== Centromere protein F (Cenpf), Rattus norvegicus ==

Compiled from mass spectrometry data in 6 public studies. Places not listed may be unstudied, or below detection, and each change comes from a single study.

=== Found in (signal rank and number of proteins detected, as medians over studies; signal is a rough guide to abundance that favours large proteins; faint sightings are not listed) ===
  Sertoli cells — #340 of 4400 (1 study)
  spermatocytes — #480 of 4300 (1 study)
  spermatids — #530 of 4200 (1 study)
  heart primordium — #1200 of 7200 (1 study)
  INS-1E cells — #2900 of 10000 (1 study)
  primitive heart tube — #2500 of 7100 (1 study)
  INS-1 cells — #2400 of 5000 (1 study)
  cerebral cortex — #2200 of 3900 (1 study)

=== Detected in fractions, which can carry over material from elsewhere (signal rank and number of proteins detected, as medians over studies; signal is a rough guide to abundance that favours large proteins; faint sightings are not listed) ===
  INS-1E cells, membranes — #1600 of 9300 (1 study)
  INS-1E cells, nucleus — #2700 of 9300 (1 study)

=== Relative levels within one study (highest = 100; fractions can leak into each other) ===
  fractions of INS-1E cells: membranes 100, nucleus 52, whole 50, cytoplasm 39

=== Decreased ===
  thapsigargin 200 nM (24 h) vs untreated, in rat INS-1E insulinoma cells: 1.3-fold (n=2)

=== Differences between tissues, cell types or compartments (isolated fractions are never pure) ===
  cytoplasm vs total lysate, in Rattus norvegicus INS-1E cells: 1.7-fold lower (n=3)
  membrane fraction vs total lysate, in Rattus norvegicus INS-1E cells: 1.7-fold higher (n=3)